Polyhomeotic-like protein 2 (PHC2) in Homo sapiens (entries 1 to 245 of 491)

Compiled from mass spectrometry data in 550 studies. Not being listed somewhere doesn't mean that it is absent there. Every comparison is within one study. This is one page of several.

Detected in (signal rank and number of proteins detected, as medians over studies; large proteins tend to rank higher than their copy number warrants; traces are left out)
  D283 Med cells: #530 of 9600 (1 study)
  melanoma cells: #920 of 7400 (1 study)
  LS174T cells: #970 of 6000 (1 study)
  Hep3B2.1-7 cells: #1100 of 6600 (1 study)
  KM12 cells: #1200 of 6700 (1 study)
  ERα-CALUX cells: #980 of 4700 (1 study)
  granulosa cells: #1400 of 5700 (1 study)
  NCI-H660 cells: #1800 of 9500 (1 study)
  LM2 cells: #1600 of 7400 (1 study)
  medulloblastoma: #1600 of 7700 (2 studies, 1200 to 2100)
  telencephalic organoids: #1500 of 5900 (1 study)
  iPSC-derived neuronal cells: #1700 of 7600 (1 study)
  MAST109 cells: #1900 of 8700 (1 study)
  MDA-MB-231-LM2 cells: #1600 of 5600 (1 study)
  H441 cells: #1900 of 7600 (3 studies, 1800 to 2100)
  neural stem cells: #2000 of 8400 (2 studies, 840 to 3100)
  PSN1 cells: #2000 of 8900 (1 study)
  Merkel cell carcinoma xenograft tumor (Homo sapiens with Mus musculus): #2200 of 11000 (1 study)
  EBC-1 cells: #1800 of 7100 (1 study)
  KCNR cells: #2000 of 8700 (1 study)
  TT cells: #2000 of 8100 (1 study)
  MKL-1 cells (Homo sapiens with Merkel cell polyomavirus): #1500 of 3900 (1 study)
  medulloblastoma tumor: #2200 of 8300 (1 study)
  COR-L24 cells: #2200 of 8500 (1 study)
  Mast97 cells: #2200 of 8700 (1 study)
  colorectal cancer organoids: #1900 of 6200 (3 studies, 1700 to 3000)
  H460 cells: #2000 of 6500 (1 study)
  glioma stem cells: #2300 of 8500 (2 studies, 2000 to 2600)
  VL-17A cells: #2000 of 6100 (1 study)
  A375 cells: #2000 of 6200 (10 studies, middle half 1800 to 2300)
  SNU-C5 cells (Homo sapiens with Escherichia coli): #2400 of 9100 (1 study)
  OV231 cells: #2200 of 7200 (1 study)
  PeTa cells: #1500 of 3700 (1 study)
  frontal lobe: #1400 of 3000 (1 study)
  SK-N-BE(2) cells: #1900 of 5600 (1 study)
  SNU-C5 cells: #2300 of 8000 (1 study)
  skin tumor: #2100 of 6500 (1 study)
  double-positive cells: #2000 of 5800 (1 study)
  neural progenitor cells: #2300 of 7300 (3 studies, 2200 to 2400)
  PC-3 cells: #2300 of 7500 (5 studies, 1800 to 3600)
  colon cancer cells: #2100 of 6100 (1 study)
  K029A cells: #2200 of 6600 (1 study)
  iPSC-derived neural cells: #2400 of 8300 (1 study)
  MFM223 and MDA-MB-231 cells: #2200 of 6900 (1 study)
  HT-1080 cells: #2100 of 6200 (4 studies, 2100 to 2600)
  HD-MB03 cells: #1800 of 4300 (2 studies, 1600 to 2000)
  LPS141 cells: #2200 of 6600 (1 study)
  PEO1 cells: #2200 of 6300 (1 study)
  SEM cells: #2500 of 8100 (1 study)
  KM12SM cells: #2300 of 6700 (1 study)
  iPSC-derived macrophages: #2600 of 9100 (1 study)
  SK-MEL-2 cells: #2200 of 6600 (1 study)
  SW1990 cells: #2300 of 7000 (1 study)
  SK-N-BE(2) cells (Homo sapiens with Human alphaherpesvirus 3): #2100 of 5600 (1 study)
  IMR-32 cells: #1600 of 3200 (1 study)
  neurons: #2100 of 5800 (1 study)
  mesenchymal stem cells: #2300 of 6900 (2 studies, 450 to 4200)
  WaGa cells (Homo sapiens with Merkel cell polyomavirus): #1800 of 4200 (1 study)
  MOLT-4 cells: #2200 of 6100 (1 study)
  U-87 MG cells: #2500 of 7900 (2 studies, 1600 to 3500)
  Hs 578T cells: #2200 of 5800 (1 study)
  SF188 cells: #1500 of 2800 (1 study)
  ARPE-19 cells: #2600 of 8300 (1 study)
  TIG-3 cells: #2400 of 6700 (1 study)
  MEL202 R625G-DEG cells: #2600 of 7900 (1 study)
  kidney organoids: #1700 of 3500 (1 study)
  Ewing sarcoma xenograft tumors (Homo sapiens with Mus musculus): #2200 of 5600 (1 study)
  prostate cancer cells: #2900 of 9600 (1 study)
  SK-N-SH cells (Homo sapiens with Severe acute respiratory syndrome coronavirus 2): #2000 of 4600 (1 study)
  tumor: #2300 of 6200 (1 study)
  OVSAHO cells: #2100 of 5000 (1 study)
  cancer cell lines: #2500 of 6900 (2 studies, 2000 to 2900)
  giant cell tumor of bone cells: #2500 of 7000 (1 study)
  SH-SY5Y cells: #2600 of 7500 (11 studies, middle half 2200 to 3000)
  Calu-3 cells (Homo sapiens with Severe acute respiratory syndrome coronavirus 2): #2600 of 7400 (1 study)
  SNU-423 cells: #2500 of 6600 (1 study)
  WM239A cells: #2600 of 7200 (1 study)
  IMR-90 cells: #2600 of 7500 (1 study)
  BE(2)-C cells: #2600 of 7400 (1 study)
  JHOC-5 cells: #2600 of 6900 (2 studies, 2400 to 2700)
  HepG2 cells: #2600 of 7000 (16 studies, middle half 2200 to 3300)
  pancreatic neuroendocrine neoplasm: #2600 of 7000 (1 study)
  HSMM-C3 cells: #2000 of 4100 (1 study)
  iPSC-derived neurons: #2700 of 7500 (4 studies, 1800 to 3900)
  Huh7 cells: #2700 of 7400 (9 studies, middle half 2100 to 3400)
  Huh7 cells (Homo sapiens with MERS coronavirus): #2600 of 6900 (1 study)
  MDA-MB-468 cells: #2600 of 6700 (3 studies, 2500 to 3300)
  MelJuSo cells: #2200 of 5000 (2 studies, 1800 to 2700)
  PANC-1 cells: #2700 of 7200 (4 studies, 2400 to 4800)
  Huh7 cells (Homo sapiens with SARS coronavirus): #2600 of 6500 (1 study)
  LS180 cells: #3300 of 11000 (1 study)
  1321N1 cells: #3300 of 11000 (1 study)
  UM-UC-3 cells: #2300 of 5200 (1 study)
  A375R cells: #2400 of 5600 (1 study)
  MDA-MB-231 cells: #2300 of 5100 (23 studies, middle half 1900 to 2800)
  SU.86.86 cells: #2900 of 7900 (1 study)
  gastric cancer cell lines: #2800 of 7500 (1 study)
  KYSE-270 cells: #3000 of 8300 (1 study)
  SK-MEL-28 cells: #3400 of 11000 (1 study)
  memory T cells: #2500 of 5500 (1 study)
  HEK293 cells: #2800 of 7100 (29 studies, middle half 2300 to 3300)
  RKO cells: #2800 of 7000 (5 studies, 2100 to 3200)
  Flp-In 293 cells: #2900 of 7700 (1 study)
  OPM-2 cells: #3000 of 8100 (1 study)
  pluripotent stem cell-derived neurons: #2100 of 4100 (1 study)
  HCT116 cells: #2600 of 6000 (23 studies, middle half 2400 to 3000)
  MEG-01 cells: #2900 of 7300 (2 studies, 2600 to 3200)
  HEK293T cells: #2700 of 6300 (27 studies, middle half 2500 to 3500)
  iPSC-derived podocytes: #2000 of 3400 (1 study)
  CD34+ hematopoietic stem/progenitor cells: #2800 of 7000 (1 study)
  ES-2 cells: #2400 of 4800 (1 study)
  iPSC-derived microglia: #2700 of 6500 (1 study)
  pleura: #2600 of 5500 (1 study)
  RD cells (Homo sapiens with Enterovirus A71): #1800 of 2600 (1 study)
  A549 cells (Homo sapiens with Influenza A virus): #3200 of 8800 (2 studies, 2900 to 3600)
  Jurkat cells: #2900 of 6800 (7 studies, 2700 to 4400)
  AsPC-1 cells: #2500 of 5300 (2 studies, 2400 to 2700)
  SK-BR-3 cells: #2600 of 5700 (2 studies, 2100 to 3200)
  HCCLM3 cells: #2700 of 5800 (1 study)
  cholangiocytes: #3000 of 7500 (1 study)
  SK-OV-3 cells: #2200 of 3900 (1 study)
  RH36 cells: #2300 of 4300 (1 study)
  HPAC cells: #2800 of 6100 (1 study)
  GP2d cells: #2800 of 6200 (1 study)
  NALM-6 cells: #3200 of 8100 (1 study)
  KM12L4a cells: #2700 of 5600 (1 study)
  Panc 10.05 cells: #2600 of 5500 (1 study)
  prostate cancer organoids: #3000 of 7100 (1 study)
  SW620 cells: #2900 of 6800 (3 studies, 2500 to 3900)
  ovarian clear cell carcinoma cells: #2800 of 6100 (1 study)
  embryoid bodies: #3400 of 9000 (1 study)
  SW480 cells: #3000 of 6900 (7 studies, 2100 to 4400)
  EGI-1 cells: #2700 of 5800 (1 study)
  renal proximal tubular epithelial cells (Homo sapiens with BK polyomavirus): #3100 of 7500 (1 study)
  LN-229 cells: #1900 of 2900 (1 study)
  SK-MEL-239 cells: #2500 of 4700 (1 study)
  cerebral organoids: #3000 of 6800 (5 studies, 2100 to 4900)
  HMC3 cells: #3300 of 8100 (2 studies, 3200 to 3300)
  A673 cells: #2800 of 5900 (2 studies, 2500 to 3100)
  BT-474 cells: #2900 of 6100 (3 studies, 2300 to 5100)
  LGG275 astrocytoma cells: #2700 of 5300 (1 study)
  mobilized peripheral blood CD34+ cells: #3400 of 8300 (1 study)
  renal proximal tubular epithelial cells: #3200 of 7500 (1 study)
  Flp-In T-REx 293 cells: #3400 of 8300 (1 study)
  THP-1 macrophages: #2800 of 5500 (5 studies, 2100 to 3800)
  SK-MEL-147 cells: #3300 of 8000 (1 study)
  jejunal enteroids: #3000 of 6700 (1 study)
  hTERT RPE-1 cells: #3300 of 7800 (2 studies, 2300 to 4300)
  K562 cells: #3100 of 7000 (14 studies, middle half 2300 to 3500)
  diffuse intrinsic pontine glioma cells: #2200 of 3300 (1 study)
  AC16 cells (Homo sapiens with Severe acute respiratory syndrome coronavirus 2): #2500 of 4400 (1 study)
  osteosarcoma cells: #3200 of 7100 (1 study)
  gingival fibroblasts (Homo sapiens with Human alphaherpesvirus 1): #2700 of 5200 (1 study)
  bone marrow mesenchymal stem cells: #3200 of 7100 (1 study)
  iPSC-derived astrocytes: #3100 of 6900 (3 studies, 3100 to 4500)
  aortic smooth muscle cells: #2800 of 5300 (1 study)
  Huh7 cells (Homo sapiens with Severe acute respiratory syndrome coronavirus 2): #2900 of 5900 (2 studies, 2800 to 3100)
  kidney: #3000 of 6400 (1 study)
  LNCaP cells: #3100 of 6700 (3 studies, 2300 to 3800)
  THP-1 macrophages (Homo sapiens with Vaccinia virus): #3200 of 7200 (1 study)
  N/TERT-1 keratinocytes: #3200 of 6900 (1 study)
  ALL-SIL cells: #2200 of 3300 (1 study)
  embryonic stem cells: #3700 of 9300 (2 studies, 2300 to 5100)
  LP-1 cells: #3500 of 8100 (1 study)
  iPSC-derived astrocytes (Homo sapiens with JC polyomavirus): #3400 of 7600 (1 study)
  cervical squamous cell carcinoma cells: #3100 of 6300 (1 study)
  T-ALL cells: #3400 of 7500 (1 study)
  leukemic stem/progenitor cells: #3500 of 7800 (1 study)
  OCI-AML3 cells: #2600 of 4300 (1 study)
  MO3.13 cells: #2200 of 3200 (1 study)
  iPSC-derived retinal pigment epithelium: #3400 of 7600 (1 study)
  DKFZ-BT40 cells: #3000 of 5600 (1 study)
  293T cells (Homo sapiens with Severe acute respiratory syndrome coronavirus 2): #3400 of 7600 (1 study)
  293T cells: #3400 of 7600 (1 study)
  stem cell-derived islets: #2700 of 4700 (1 study)
  fibroblasts (Homo sapiens with human cytomegalovirus): #3200 of 6600 (1 study)
  skin fibroblasts: #3400 of 7300 (2 studies, 2800 to 4000)
  SaOS-2 cells: #2900 of 5400 (2 studies, 1100 to 4800)
  DLD-1 cells: #3300 of 6600 (5 studies, 1800 to 5400)
  LS1034 cells: #3600 of 7900 (1 study)
  acute myeloid leukemia cells: #2700 of 4300 (1 study)
  A549-hACE2 cells (Homo sapiens with Severe acute respiratory syndrome coronavirus 2): #3300 of 6700 (1 study)
  soleus muscle: #3100 of 5800 (1 study)
  hESC-derived organoids: #3500 of 7200 (1 study)
  BT-549 cells: #3500 of 7500 (1 study)
  fibroblasts: #3500 of 7300 (3 studies, 2600 to 3700)
  lymphoma cell lines: #3900 of 9100 (1 study)
  KM12C cells: #3400 of 6800 (1 study)
  HaCaT cells: #3800 of 8400 (3 studies, 3500 to 5900)
  HEK293T cells (Homo sapiens with Severe acute respiratory syndrome coronavirus 2): #3000 of 5200 (1 study)
  dermal microvascular endothelial cells: #3400 of 6700 (2 studies, 3300 to 3500)
  blood neutrophils: #2800 of 4400 (4 studies, 2600 to 3100)
  peripheral blood leukocytes: #2600 of 4100 (1 study)
  A549-hACE2 cells: #3400 of 6700 (1 study)
  glioblastoma cells: #3400 of 6800 (4 studies, 2100 to 4100)
  A549 cells: #3600 of 7500 (14 studies, middle half 3200 to 4100)
  HT-29 cells: #4000 of 9100 (3 studies, 3100 to 4200)
  Capan-2 cells: #3000 of 4900 (1 study)
  DAOY cells: #3300 of 5900 (2 studies, 3200 to 3300)
  BLM cells: #3700 of 7700 (1 study)
  GAMG cells: #3500 of 7000 (2 studies, 3500 to 3600)
  induced neurons: #3700 of 7600 (3 studies, 490 to 5600)
  RPMI-8226 cells: #3300 of 6200 (2 studies, 2800 to 3900)
  peripheral blood leukemia cells: #3200 of 5600 (3 studies, 2400 to 3300)
  A2780 cells: #3700 of 7300 (3 studies, 2900 to 4100)
  peripheral blood AML blasts: #3200 of 5500 (1 study)
  SUM159PT cells: #3200 of 5600 (5 studies, 1600 to 3700)
  OV81.2 cells: #3600 of 7200 (1 study)
  tumor pericytes: #3200 of 5600 (1 study)
  brain endothelial cells: #4000 of 8500 (1 study)
  enteroids: #3500 of 6300 (1 study)
  fibroblasts (Homo sapiens with Human betaherpesvirus 5): #3600 of 6900 (1 study)
  cancer-associated fibroblasts: #3600 of 6700 (2 studies, 3500 to 3700)
  skeletal muscle: #3100 of 5100 (1 study)
  451Lu cells: #2800 of 4000 (1 study)
  JeKo-1 cells: #3300 of 5500 (1 study)
  IGROV1 cells: #3200 of 5200 (1 study)
  U937 cells: #3400 of 5800 (5 studies, 700 to 3800)
  urothelial cells (Homo sapiens with BK polyomavirus): #3800 of 7500 (1 study)
  KG-1a cells: #3400 of 6000 (1 study)
  QBI-293 cells: #3700 of 7000 (1 study)
  EA.hy926 cells: #3900 of 7900 (2 studies, 3000 to 4900)
  MD55A3 cells: #3900 of 7700 (1 study)
  patient-derived glioblastoma cells: #2800 of 4100 (1 study)
  iPSC-derived midbrain progenitor cells: #3600 of 6700 (1 study)
  fibroblasts (Homo sapiens with Murine respirovirus): #3800 of 7300 (1 study)
  1BR3-hTERT cells: #3800 of 7400 (1 study)
  MRC-5 cells (Homo sapiens with Simian adenovirus Y25 with Severe acute respiratory syndrome coronavirus 2): #3400 of 5900 (1 study)
  midbrain organoids: #3500 of 6300 (1 study)
  AML cells: #3600 of 6300 (2 studies, 2500 to 4600)
  Kasumi-1 cells: #3300 of 5200 (2 studies, 2700 to 3800)
  pericytes (Homo sapiens with Human immunodeficiency virus 1 with Severe acute respiratory syndrome coronavirus 2): #3600 of 6500 (1 study)
  AMO-1 cells: #3300 of 5300 (1 study)
  DKFZ-BT66 cells: #3400 of 5700 (1 study)
  MRC-5 cells: #3500 of 5900 (1 study)
  T47D cells: #3400 of 5600 (1 study)
  breast: #3500 of 5900 (1 study)
  kidney endothelial cells: #4200 of 8500 (1 study)
  KURAMOCHI cells: #3300 of 5100 (1 study)
  RD cells: #4000 of 7700 (2 studies, 2900 to 5200)
  pericytes (Homo sapiens with Severe acute respiratory syndrome coronavirus 2): #3700 of 6500 (1 study)
  A549-ACE2 cells: #3500 of 5700 (2 studies, 3200 to 3700)
  lung endothelial cells: #4200 of 8500 (1 study)
  HFFF-TERT fibroblasts (Homo sapiens with human cytomegalovirus): #3500 of 5800 (1 study)
  Ewing sarcoma cells: #3900 of 7300 (1 study)